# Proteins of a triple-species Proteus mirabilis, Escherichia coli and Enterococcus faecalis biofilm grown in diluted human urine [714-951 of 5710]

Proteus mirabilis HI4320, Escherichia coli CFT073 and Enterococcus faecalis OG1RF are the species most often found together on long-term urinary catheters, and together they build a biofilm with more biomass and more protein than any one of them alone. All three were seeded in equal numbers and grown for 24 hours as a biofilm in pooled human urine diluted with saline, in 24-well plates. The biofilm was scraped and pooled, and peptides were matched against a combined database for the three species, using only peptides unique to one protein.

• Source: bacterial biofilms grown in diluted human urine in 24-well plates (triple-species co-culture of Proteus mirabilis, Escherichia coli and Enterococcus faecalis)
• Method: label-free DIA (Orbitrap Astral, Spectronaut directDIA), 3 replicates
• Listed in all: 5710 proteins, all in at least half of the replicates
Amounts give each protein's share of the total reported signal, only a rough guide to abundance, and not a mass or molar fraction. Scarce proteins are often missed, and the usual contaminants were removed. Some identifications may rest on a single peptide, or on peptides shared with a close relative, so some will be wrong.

• WP_001295325.1 endopeptidase La | 0.022%
• WP_004248310.1 L-serine ammonia-lyase | 0.022%
• nanE Putative N-acetylmannosamine-6-phosphate 2-epimerase | 0.022%
• WP_004246802.1 ribosome-dependent GTPase TypA | 0.022%
• WP_004242837.1 NAD(P)H-quinone oxidoreductase | 0.022%
• WP_001304945.1 oligopeptidase A | 0.021%
• WP_000642412.1 alcohol dehydrogenase AdhP | 0.021%
• WP_001197646.1 glycogen synthase GlgA | 0.021%
• rpmJ Large ribosomal subunit protein bL36 | 0.021%
• WP_000907387.1 envelope stress response membrane protein PspC | 0.021%
• WP_004248380.1 YfaZ family outer membrane protein | 0.021%
• WP_000991370.1 acid-sensing system DNA-binding response regulator EvgA | 0.021%
• WP_001095619.1 | 0.021%
• WP_004246869.1 peptidylprolyl isomerase A | 0.021%
• WP_036907935.1 hemin-degrading factor | 0.021%
• WP_004243102.1 phage shock protein PspA | 0.021%
• WP_000167336.1 integration host factor subunit beta | 0.021%
• WP_004242695.1 glyoxylate/hydroxypyruvate reductase GhrA | 0.021%
• mnmE tRNA modification GTPase MnmE | 0.021%
• ltnD L-threonate dehydrogenase from Escherichia coli | 0.021%
• WP_001271717.1 glutamate--ammonia ligase | 0.021%
• arnB UDP-4-amino-4-deoxy-L-arabinose--oxoglutarate aminotransferase | 0.021%
• WP_000124850.1 50S ribosomal protein L20 | 0.021%
• WP_012367433.1 | 0.021%
• WP_002413654.1 | 0.021%
• WP_004248458.1 signal peptidase I | 0.021%
• WP_004246933.1 peptide deformylase | 0.021%
• WP_000272188.1 DUF3461 family protein | 0.021%
• WP_001149592.1 xylose isomerase | 0.021%
• WP_004243288.1 nitroreductase family protein | 0.021%
• WP_002413272.1 | 0.021%
• WP_012367768.1 adenylosuccinate lyase | 0.021%
• WP_012368891.1 colicin-like pore-forming protein | 0.021%
• WP_004245887.1 spermidine/putrescine ABC transporter substrate-binding protein PotD | 0.021%
• WP_004245878.1 fimbrial protein | 0.021%
• WP_000695571.1 | 0.021%
• WP_002355795.1 oligopeptide ABC transporter ATP-binding protein Opp1F | 0.021%
• proA Gamma-glutamyl phosphate reductase | 0.021%
• WP_004243769.1 YfcZ/YiiS family protein | 0.021%
• WP_004244262.1 co-chaperone YbbN | 0.021%
• WP_012367638.1 hypothetical protein | 0.021%
• WP_004248574.1 agmatinase | 0.021%
• pmfD Chaperone protein PmfD | 0.021%
• WP_001232412.1 protease modulator HflC | 0.021%
• glnS Glutamine--tRNA ligase | 0.021%
• rsmH Ribosomal RNA small subunit methyltransferase H | 0.021%
• pheT Phenylalanine--tRNA ligase beta subunit from Escherichia coli | 0.02%
• WP_004245303.1 lipopolysaccharide ABC transporter substrate-binding protein LptA | 0.02%
• WP_000301727.1 glucose-6-phosphate dehydrogenase | 0.02%
• WP_002413705.1 | 0.02%
• ompC Outer membrane porin C from Escherichia coli | 0.02%
• WP_004246872.1 cAMP-activated global transcriptional regulator CRP | 0.02%
• WP_004246891.1 transcriptional regulator | 0.02%
• WP_000024392.1 glutaredoxin 3 | 0.02%
• WP_004247342.1 Zn-dependent hydrolase | 0.02%
• hemH Ferrochelatase | 0.02%
• WP_086935852.1 | 0.02%
• dapD 2,3,4,5-tetrahydropyridine-2,6-dicarboxylate N-succinyltransferase from Escherichia coli | 0.02%
• WP_002359210.1 DNA topoisomerase (ATP-hydrolyzing) subunit B | 0.02%
• uspG Universal stress protein G from Escherichia coli | 0.02%
• WP_004247618.1 thioredoxin-disulfide reductase | 0.02%
• WP_004244423.1 cytochrome d ubiquinol oxidase subunit II | 0.02%
• WP_012368102.1 | 0.02%
• WP_004243847.1 Fe-S cluster assembly scaffold IscU | 0.02%
• WP_000208520.1 branched-chain-amino-acid transaminase | 0.02%
• pyrB Aspartate carbamoyltransferase catalytic subunit | 0.02%
• WP_001296310.1 nucleotide exchange factor GrpE | 0.02%
• dnaJ Chaperone protein DnaJ from Enterococcus faecalis | 0.02%
• WP_000438582.1 mannonate dehydratase | 0.02%
• WP_001194358.1 two-component system response regulator ArcA | 0.02%
• WP_000208242.1 ATP-dependent protease subunit HslV | 0.02%
• WP_000331707.1 Fe-S cluster assembly scaffold IscU | 0.02%
• WP_004252690.1 outer membrane lipid asymmetry maintenance protein MlaD | 0.02%
• nadE NH(3)-dependent NAD(+) synthetase from Enterococcus faecalis | 0.02%
• der GTPase Der | 0.02%
• WP_012368050.1 trifunctional transcriptional regulator/proline dehydrogenase/L-glutamate gamma-semialdehyde dehydrogenase | 0.02%
• WP_001031057.1 transcription termination factor NusA | 0.02%
• WP_012368387.1 hypothetical protein | 0.02%
• WP_001036964.1 galactose/glucose ABC transporter substrate-binding protein MglB | 0.02%
• WP_004246873.1 OsmC family protein | 0.02%
• WP_012368876.1 P-type DNA transfer ATPase VirB11 | 0.02%
• ygfZ tRNA-modifying protein YgfZ from Escherichia coli | 0.02%
• WP_012367904.1 alkyl hydroperoxide reductase subunit F | 0.02%
• WP_000084387.1 thiol peroxidase | 0.02%
• argS Arginine--tRNA ligase | 0.02%
• WP_000841001.1 macrodomain Ori organization protein MaoP | 0.02%
• WP_000779831.1 YbaY family lipoprotein | 0.02%
• WP_002413498.1 | 0.02%
• WP_000100203.1 arabinose ABC transporter permease AraH | 0.02%
• WP_012367675.1 6-phosphogluconolactonase | 0.02%
• WP_001135574.1 Hsp33 family molecular chaperone HslO | 0.02%
• WP_004252953.1 valine--tRNA ligase | 0.02%
• aroC Chorismate synthase | 0.02%
• hslV ATP-dependent protease subunit HslV | 0.02%
• WP_004248375.1 DNA topoisomerase (ATP-hydrolyzing) subunit A | 0.02%
• pepA Probable cytosol aminopeptidase | 0.02%
• WP_001062128.1 methionine adenosyltransferase | 0.02%
• WP_012368521.1 dipeptide ABC transporter ATP-binding protein | 0.019%
• WP_004244799.1 NADH:ubiquinone reductase (Na(+)-transporting) subunit F | 0.019%
• WP_001299620.1 aerobactin synthase IucA | 0.019%
• WP_004246537.1 formate dehydrogenase subunit beta | 0.019%
• glmU Bifunctional protein GlmU | 0.019%
• WP_012367803.1 | 0.019%
• WP_004245295.1 phospholipid-binding protein MlaC | 0.019%
• WP_004243985.1 UDP-glucose--hexose-1-phosphate uridylyltransferase | 0.019%
• WP_004243724.1 PTS sugar transporter subunit IIA | 0.019%
• prfC Peptide chain release factor 3 | 0.019%
• WP_012368729.1 ribosome assembly RNA-binding protein YhbY | 0.019%
• WP_000872908.1 ribonuclease E activity regulator RraA | 0.019%
• fbp Fructose-1,6-bisphosphatase class 1 | 0.019%
• WP_000227926.1 bifunctional 3-hydroxydecanoyl-ACP dehydratase/trans-2-decenoyl-ACP isomerase | 0.019%
• nagZ Beta-hexosaminidase | 0.019%
• WP_012368589.1 SDR family oxidoreductase | 0.019%
• WP_002383759.1 hypothetical protein | 0.019%
• WP_000208182.1 | 0.019%
• WP_001058819.1 alcohol dehydrogenase | 0.019%
• WP_000290498.1 colibactin self-protection protein ClbS | 0.019%
• WP_000204137.1 | 0.019%
• WP_000175018.1 ammonia-dependent NAD(+) synthetase | 0.019%
• WP_000646018.1 L-threonine 3-dehydrogenase | 0.019%
• WP_000622418.1 ribosome recycling factor | 0.019%
• WP_001235263.1 succinate dehydrogenase iron-sulfur subunit SdhB | 0.019%
• PMI0103 Nucleotide-binding protein PMI0103 | 0.019%
• WP_001223352.1 bifunctional siderophore receptor/adhesin Iha | 0.019%
• WP_000919159.1 serine hydroxymethyltransferase | 0.019%
• WP_004244004.1 NAD(P)H-dependent oxidoreductase | 0.019%
• purR HTH-type transcriptional repressor PurR | 0.019%
• rplX Large ribosomal subunit protein uL24 | 0.019%
• WP_004242768.1 glucose-6-phosphate dehydrogenase | 0.019%
• WP_012367715.1 chromosome partition protein MukB | 0.019%
• WP_002413521.1 | 0.019%
• prmA Ribosomal protein L11 methyltransferase | 0.019%
• WP_004243182.1 Lrp/AsnC family transcriptional regulator | 0.019%
• WP_004248145.1 DUF4377 domain-containing protein | 0.018%
• WP_004247214.1 ribose ABC transporter substrate-binding protein RbsB | 0.018%
• WP_001130208.1 S-ribosylhomocysteine lyase | 0.018%
• WP_012368719.1 | 0.018%
• galK Galactokinase | 0.018%
• WP_004243816.1 outer membrane protein assembly factor BamB | 0.018%
• dxs 1-deoxy-D-xylulose-5-phosphate synthase | 0.018%
• WP_001366791.1 pyruvate/proton symporter BtsT | 0.018%
• WP_012367999.1 DUF2594 family protein | 0.018%
• WP_000099498.1 aconitate hydratase AcnA | 0.018%
• WP_004243977.1 IreA family TonB-dependent siderophore receptor | 0.018%
• WP_001240896.1 outer membrane protein assembly factor BamA | 0.018%
• WP_004245150.1 aldehyde ferredoxin oxidoreductase | 0.018%
• WP_004243225.1 type 1 fimbrial major subunit FimA | 0.018%
• WP_004245324.1 deaminated glutathione amidase | 0.018%
• argA Amino-acid acetyltransferase | 0.018%
• WP_002356447.1 toxic anion resistance protein | 0.018%
• WP_004247112.1 cupin domain-containing protein | 0.018%
• WP_001044292.1 bifunctional glucose-1-phosphatase/inositol phosphatase | 0.018%
• WP_001304801.1 phosphoglucomutase (alpha-D-glucose-1,6-bisphosphate-dependent) | 0.018%
• WP_004246204.1 hypothetical protein | 0.018%
• WP_004244176.1 sodium:alanine symporter family protein | 0.018%
• WP_004246748.1 glycerol-3-phosphate dehydrogenase | 0.018%
• WP_000339296.1 NAD(P)H nitroreductase | 0.018%
• siaT Sodium/sialic acid symporter SiaT | 0.018%
• WP_012368498.1 isocitrate lyase | 0.018%
• WP_000628258.1 pyruvate:ferredoxin (flavodoxin) oxidoreductase | 0.018%
• WP_001138904.1 nucleotide binding protein YajQ | 0.018%
• WP_004250735.1 mechanosensitive ion channel family protein | 0.018%
• WP_004245190.1 cystathionine beta-lyase | 0.018%
• WP_002361133.1 family 1 glycosylhydrolase | 0.018%
• WP_001290321.1 lysine-sensitive aspartokinase 3 | 0.018%
• WP_002359353.1 M20 family metallopeptidase | 0.018%
• WP_012367988.1 TonB-dependent hemoglobin/transferrin/lactoferrin family receptor | 0.018%
• panB 3-methyl-2-oxobutanoate hydroxymethyltransferase | 0.018%
• WP_004244121.1 UDP-N-acetylmuramoyl-L-alanyl-D-glutamate--2,6-diaminopimelate ligase | 0.018%
• WP_004245559.1 outer membrane channel protein TolC | 0.018%
• WP_004247401.1 recombinase RecA | 0.018%
• WP_000066639.1 class I fumarate hydratase | 0.018%
• WP_004248283.1 glycine cleavage system transcriptional repressor | 0.018%
• WP_001295326.1 lipoprotein | 0.018%
• WP_004246271.1 YtfJ family protein | 0.018%
• WP_004243801.1 cysteine synthase CysM | 0.018%
• WP_004250259.1 FAD/NAD(P)-binding oxidoreductase | 0.018%
• WP_004244266.1 Cu(I)-responsive transcriptional regulator | 0.018%
• WP_002377826.1 carboxypeptidase M32 | 0.018%
• nuoC NADH-quinone oxidoreductase subunit C/D | 0.017%
• rdgC Recombination-associated protein RdgC | 0.017%
• WP_000597201.1 outer membrane lipoprotein SlyB | 0.017%
• WP_004242581.1 hexitol phosphatase HxpB | 0.017%
• WP_000389811.1 small-conductance mechanosensitive channel MscS | 0.017%
• WP_000357259.1 UDP-N-acetylglucosamine 1-carboxyvinyltransferase | 0.017%
• WP_004245406.1 glycerol-3-phosphate transporter | 0.017%
• WP_000178456.1 ribosome-associated translation inhibitor RaiA | 0.017%
• WP_001339629.1 tyrosine--tRNA ligase | 0.017%
• WP_000737621.1 histidine ABC transporter substrate-binding protein HisJ | 0.017%
• hldE Bifunctional protein HldE | 0.017%
• WP_000397144.1 leucyl aminopeptidase | 0.017%
• WP_002414112.1 | 0.017%
• mqo Probable malate:quinone oxidoreductase | 0.017%
• WP_001172293.1 aldo/keto reductase | 0.017%
• WP_000003806.1 lysine--tRNA ligase | 0.017%
• pyrI Aspartate carbamoyltransferase regulatory chain | 0.017%
• rpsP Small ribosomal subunit protein bS16 | 0.017%
• WP_000055746.1 acetyl-CoA carboxylase carboxyl transferase subunit alpha | 0.017%
• WP_012367886.1 | 0.017%
• WP_002365627.1 V-type ATPase subunit E | 0.017%
• WP_001232925.1 DNA-binding transcriptional regulator RtcR | 0.017%
• leuA 2-isopropylmalate synthase | 0.017%
• WP_223293380.1 insulinase family protein | 0.017%
• WP_012368132.1 | 0.017%
• WP_000034825.1 transcription antiterminator/RNA stability regulator CspE | 0.017%
• WP_000031415.1 YqjD family protein | 0.017%
• murG UDP-N-acetylglucosamine--N-acetylmuramyl-(pentapeptide) pyrophosphoryl-undecaprenol N-acetylglucosamine transferase | 0.017%
• WP_004246348.1 UDP-N-acetyl-D-mannosamine dehydrogenase | 0.017%
• WP_002368622.1 PIN/TRAM domain-containing protein | 0.017%
• WP_012368315.1 pitrilysin | 0.017%
• WP_001295547.1 PTS N-acetylgalactosamine transporter subunit IIB | 0.017%
• WP_002357750.1 cold-shock protein | 0.017%
• WP_004246629.1 ribulose-phosphate 3-epimerase | 0.017%
• yegP UPF0339 protein YegP from Escherichia coli | 0.017%
• WP_002391520.1 PTS mannitol-specific transporter subunit IIBC | 0.017%
• WP_000587750.1 ADP-glyceromanno-heptose 6-epimerase | 0.017%
• WP_012367686.1 molybdopterin molybdotransferase MoeA | 0.017%
• WP_002410309.1 citrate:proton symporter | 0.017%
• ispG 4-hydroxy-3-methylbut-2-en-1-yl diphosphate synthase (flavodoxin) | 0.017%
• WP_004246504.1 DNA topoisomerase (ATP-hydrolyzing) subunit B | 0.017%
• cysQ 3'(2'),5'-bisphosphate nucleotidase CysQ from Escherichia coli | 0.017%
• WP_000447529.1 50S ribosomal protein L22 | 0.017%
• WP_001295174.1 DUF883 domain-containing protein | 0.017%
• WP_001017192.1 hematinate-forming heme oxygenase ChuS | 0.017%
• asnA Aspartate--ammonia ligase | 0.017%
• WP_012368831.1 ribonuclease | 0.017%
• WP_004246404.1 hypothetical protein | 0.017%
• WP_001295957.1 MysB family protein | 0.017%
• WP_001157896.1 leucine--tRNA ligase | 0.017%
• WP_004246855.1 FAD-dependent oxidoreductase | 0.016%
• WP_000587933.1 alpha/beta hydrolase YcfP | 0.016%
• WP_012367556.1 | 0.016%
• folD Bifunctional protein FolD | 0.016%
• WP_000053414.1 galactokinase | 0.016%
• WP_000853753.1 class 1 fructose-bisphosphatase | 0.016%
• WP_004245478.1 type I methionyl aminopeptidase | 0.016%
• WP_004248868.1 succinate dehydrogenase/fumarate reductase iron-sulfur subunit | 0.016%
• purH Bifunctional purine biosynthesis protein PurH | 0.016%